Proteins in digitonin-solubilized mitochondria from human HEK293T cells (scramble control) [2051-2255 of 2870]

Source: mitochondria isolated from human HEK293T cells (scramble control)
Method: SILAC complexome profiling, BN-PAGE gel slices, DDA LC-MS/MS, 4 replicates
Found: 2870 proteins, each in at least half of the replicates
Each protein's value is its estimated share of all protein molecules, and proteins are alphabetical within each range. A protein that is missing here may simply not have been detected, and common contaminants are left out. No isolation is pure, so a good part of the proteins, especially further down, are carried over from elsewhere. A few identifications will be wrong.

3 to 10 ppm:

| gene | protein |
| --- | --- |
| A0A494C0J7 | Transglutaminase-like domain-containing protein |
| AAMP | Angio associated migratory cell protein |
| ABCA3 | ATP binding cassette subfamily A member 3 |
| ABCB1 | ATP-dependent translocase ABCB1 |
| ABCF1 | ATP binding cassette subfamily F member 1 |
| ABHD12 | Lysophosphatidylserine lipase ABHD12 |
| ACAT2 | Acetyl-CoA acetyltransferase, cytosolic |
| ADCK1 | AarF domain-containing protein kinase 1 |
| ADH5 | Alcohol dehydrogenase 5 (class III), chi polypeptide |
| AKR1A1 | Aldo-keto reductase family 1 member A1 |
| ALG12 | Dol-P-Man:Man(7)GlcNAc(2)-PP-Dol alpha-1,6-mannosyltransferase |
| APP | Amyloid-beta A4 protein |
| ARFIP2 | ADP ribosylation factor interacting protein 2 |
| ATP1A3 | Sodium/potassium-transporting ATPase subunit alpha |
| BCCIP | BRCA2 and CDKN1A-interacting protein |
| BSCL2 | Seipin |
| BUD31 | Protein BUD31 homolog |
| BZW2 | Basic leucine zipper and W2 domains 2 |
| CADM4 | Cell adhesion molecule 4 |
| CAMK2D | Calcium/calmodulin-dependent protein kinase type II subunit delta |
| CCS | Copper chaperone for superoxide dismutase |
| CLN5 | CLN5 intracellular trafficking protein |
| COPB1 | Coatomer subunit beta |
| COPS6 | COP9 signalosome complex subunit 6 |
| COPZ1 | Coatomer subunit zeta |
| COQ7 | 5-demethoxyubiquinone hydroxylase, mitochondrial |
| COTL1 | Coactosin-like protein |
| COX18 | COX18 protein |
| CPLANE1 | Ciliogenesis and planar polarity effector complex subunit 1 |
| CPSF7 | Cleavage and polyadenylation specific factor 7 |
| CRABP2 | Cellular retinoic acid-binding protein 2 |
| CSDE1 | Cold shock domain-containing protein E1 |
| CSE1L | Exportin-2 |
| CST3 | Cystatin-C |
| CTTN | Src substrate cortactin |
| CYFIP1 | Cytoplasmic FMR1-interacting protein 1 |
| CYRIB | CYFIP-related Rac1 interactor B |
| CZIB | CXXC motif containing zinc binding protein |
| D2HGDH | D-2-hydroxyglutarate dehydrogenase, mitochondrial |
| DAG1 | Dystroglycan 1 |
| DCTN1 | Dynactin subunit 1 |
| DDX18 | ATP-dependent RNA helicase DDX18 |
| DGLUCY | D-glutamate cyclase |
| DHRS1 | Dehydrogenase/reductase SDR family member 1 |
| DIS3 | Exosome complex exonuclease RRP44 |
| DNAJC1 | DnaJ homolog subfamily C member 1 |
| EEA1 | Early endosome antigen 1 |
| EEF1B2 | Elongation factor 1-beta |
| EFNB1 | Ephrin-B1 |
| EHD1 | EH domain containing 1 |
| EIF2S1 | Eukaryotic translation initiation factor 2 subunit 1 |
| EIF3H | Eukaryotic translation initiation factor 3 subunit H |
| EIF3K | Eukaryotic translation initiation factor 3 subunit K |
| EIF3L | Eukaryotic translation initiation factor 3 subunit L |
| EIF3M | Eukaryotic translation initiation factor 3 subunit M |
| EIF4E | Eukaryotic translation initiation factor 4E |
| ENDOG | Endonuclease G, mitochondrial |
| ENPP1 | Ectonucleotide pyrophosphatase/phosphodiesterase family member 1 |
| ENPP4 | Bis(5'-adenosyl)-triphosphatase ENPP4 |
| ENSA | Endosulfine alpha |
| ENY2 | Transcription and mRNA export factor ENY2 |
| ERMP1 | Endoplasmic reticulum metallopeptidase 1 |
| ERO1B | Endoplasmic reticulum oxidoreductase 1 beta |
| FLNB | Filamin B |
| GART | Trifunctional purine biosynthetic protein adenosine-3 |
| GET3 | ATPase GET3 |
| GFPT1 | glutamine--fructose-6-phosphate transaminase (isomerizing) |
| GNPDA1 | Glucosamine-6-phosphate isomerase |
| GOLGA3 | Golgin A3 |
| GOLIM4 | Golgi integral membrane protein 4 |
| GPC4 | Glypican-4 |
| GPR180 | Integral membrane protein GPR180 |
| GRIPAP1 | GRIP1 associated protein 1 |
| GSK3A | [tau protein] kinase |
| GTF3C5 | General transcription factor IIIC subunit 5 |
| GUSB | Beta-glucuronidase |
| HMGCR | 3-hydroxy-3-methylglutaryl coenzyme A reductase |
| HNRNPDL | Heterogeneous nuclear ribonucleoprotein D like |
| HNRNPH3 | Heterogeneous nuclear ribonucleoprotein H3 |
| HNRNPR | Heterogeneous nuclear ribonucleoprotein R |
| HRAS | GTPase HRas |
| IFT27 | Intraflagellar transport protein 27 homolog |
| IQGAP2 | IQ motif containing GTPase activating protein 2 |
| ISCA2 | Iron-sulfur cluster assembly 2 homolog, mitochondrial |
| KCTD12 | BTB/POZ domain-containing protein KCTD12 |
| KDSR | 3-dehydrosphinganine reductase |
| KIAA0319L | Dyslexia-associated protein KIAA0319-like protein |
| LACTB | Serine beta-lactamase-like protein LACTB, mitochondrial |
| LAMB1 | Laminin subunit beta 1 |
| LGALS3BP | Galectin-3-binding protein |
| LLGL1 | Lethal(2) giant larvae protein homolog 1 |
| LNPEP | Leucyl-cystinyl aminopeptidase |
| LRRC1 | Leucine-rich repeat-containing protein 1 |
| LRRC8C | Volume-regulated anion channel subunit LRRC8C |
| LSG1 | Large subunit GTPase 1 homolog |
| MAGI1 | Membrane associated guanylate kinase, WW and PDZ domain containing 1 |
| MAP4 | Microtubule-associated protein |
| MARCHF6 | E3 ubiquitin-protein ligase MARCHF6 |
| MCM3 | DNA replication licensing factor MCM3 |
| MCM5 | DNA replication licensing factor MCM5 |
| METTL17 | Methyltransferase like 17 |
| MFSD8 | Major facilitator superfamily domain-containing protein 8 |
| MOV10 | RNA helicase |
| MTG2 | Mitochondrial ribosome-associated GTPase 2 |
| MTO1 | 5-taurinomethyluridine-[tRNA] synthase subunit MTO1, mitochondrial |
| MTRES1 | Mitochondrial transcription rescue factor 1 |
| MTRF1L | Peptide chain release factor 1-like, mitochondrial |
| NARS1 | Asparagine--tRNA ligase, cytoplasmic |
| NCKAP1 | Nck-associated protein 1 |
| NDC1 | Nucleoporin NDC1 |
| NFXL1 | NF-X1-type zinc finger protein NFXL1 |
| NUCB1 | Nucleobindin-1 |
| NUDC | Nuclear migration protein nudC |
| NUP54 | Nucleoporin 54 |
| OLA1 | Obg-like ATPase 1 |
| ORMDL2 | ORM1-like protein 2 |
| PAFAH1B3 | Platelet-activating factor acetylhydrolase IB subunit alpha1 |
| PANX1 | Pannexin-1 |
| PCBD1 | Pterin-4-alpha-carbinolamine dehydratase |
| PDCD10 | Programmed cell death protein 10 |
| PDXP | Chronophin |
| PDZD8 | PDZ domain-containing protein 8 |
| PEX10 | Peroxisomal biogenesis factor 10 |
| PHYH | phytanoyl-CoA dioxygenase |
| PPID | Peptidyl-prolyl cis-trans isomerase D |
| PPP1CB | Serine/threonine-protein phosphatase PP1-beta catalytic subunit |
| PPP5C | Serine/threonine-protein phosphatase 5 |
| PRKACA | cAMP-dependent protein kinase catalytic subunit alpha |
| PRKAR1A | Protein kinase cAMP-dependent type I regulatory subunit alpha |
| PRPF8 | Pre-mRNA-processing-splicing factor 8 |
| PSMC2 | Proteasome 26S subunit, ATPase 2 |
| PSMC4 | 26S proteasome regulatory subunit 6B |
| PSMC5 | 26S proteasome regulatory subunit 8 |
| PSMD10 | Proteasome 26S subunit, non-ATPase 10 |
| PSMD14 | 26S proteasome non-ATPase regulatory subunit 14 |
| PSMD2 | 26S proteasome non-ATPase regulatory subunit 2 |
| PSMD4 | Proteasome 26S subunit ubiquitin receptor, non-ATPase 4 |
| PSMD6 | 26S proteasome non-ATPase regulatory subunit 6 |
| PSME3 | Proteasome activator subunit 3 |
| PSPH | phosphoserine phosphatase |
| PTPRF | Receptor-type tyrosine-protein phosphatase F |
| RAB11A | Ras-related protein Rab-11A |
| RAB12 | RAB12, member RAS oncogene family |
| RAB34 | Ras-related protein Rab-34 |
| RANGAP1 | Ran GTPase-activating protein 1 |
| RBM4 | RNA-binding protein 4 |
| RCC1 | Regulator of chromosome condensation |
| RECQL | ATP-dependent DNA helicase Q1 |
| RNASET2 | Ribonuclease T2 |
| RNF170 | E3 ubiquitin-protein ligase RNF170 |
| RPA2 | Replication protein A2 |
| RPE | Ribulose-5-phosphate-3-epimerase |
| RPIA | Ribose-5-phosphate isomerase |
| RPL36A | Ribosomal protein L36a |
| RPS15A | Small ribosomal subunit protein uS8 |
| S100A9 | Protein S100-A9 |
| SELENOF | Selenoprotein F |
| SEPTIN11 | Septin |
| SEPTIN6 | Septin |
| SF1 | Splicing factor 1 |
| SKIC8 | Superkiller complex protein 8 |
| SLC16A10 | Monocarboxylate transporter 10 |
| SLC16A13 | Monocarboxylate transporter 13 |
| SLC17A5 | Sialin |
| SLC20A1 | Sodium-dependent phosphate transporter 1 |
| SLC23A2 | Solute carrier family 23 member 2 |
| SLC25A28 | Mitoferrin-2 |
| SLC25A38 | Mitochondrial glycine transporter |
| SLC25A52 | Solute carrier family 25 member 52 |
| SLC26A6 | Solute carrier family 26 member 6 |
| SLC49A4 | Solute carrier family 49 member 4 |
| SLC6A6 | Transporter |
| SLC7A11 | Cystine/glutamate transporter |
| SMC2 | Structural maintenance of chromosomes protein 2 |
| SMDT1 | Essential MCU regulator, mitochondrial |
| SMPDL3B | Acid sphingomyelinase-like phosphodiesterase 3b |
| SNRPC | U1 small nuclear ribonucleoprotein C |
| SNX2 | Sorting nexin-2 |
| SRI | Sorcin |
| SRP72 | Signal recognition particle subunit SRP72 |
| STARD3NL | STARD3 N-terminal like |
| STARD7 | StAR-related lipid transfer protein 7, mitochondrial |
| STK4 | Serine/threonine-protein kinase 4 |
| TAP1 | ABC-type antigen peptide transporter |
| TBCE | Tubulin-specific chaperone E |
| TET2 | Methylcytosine dioxygenase TET |
| TGFBR1 | receptor protein serine/threonine kinase |
| THG1L | Probable tRNA(His) guanylyltransferase |
| TMEM175 | Endosomal/lysosomal proton channel TMEM175 |
| TMEM87A | Transmembrane protein 87A |
| TP53I11 | Tumor protein p53-inducible protein 11 |
| TPP1 | Tripeptidyl-peptidase 1 |
| TPR | Nucleoprotein TPR |
| TRA2B | Transformer-2 protein homolog beta |
| TRMT2B | tRNA (uracil-5-)-methyltransferase homolog B |
| TTC13 | Tetratricopeptide repeat protein 13 |
| TTC9C | Tetratricopeptide repeat protein 9C |
| UGT8 | 2-hydroxyacylsphingosine 1-beta-galactosyltransferase |
| USE1 | Vesicle transport protein USE1 |
| VANGL1 | Vang-like protein 1 |
| VCL | Vinculin |
| WDR1 | WD repeat-containing protein 1 |
| XPNPEP1 | X-prolyl aminopeptidase 1 |
| XXYLT1 | Xyloside xylosyltransferase 1 |
| ZC3H15 | Zinc finger CCCH domain-containing protein 15 |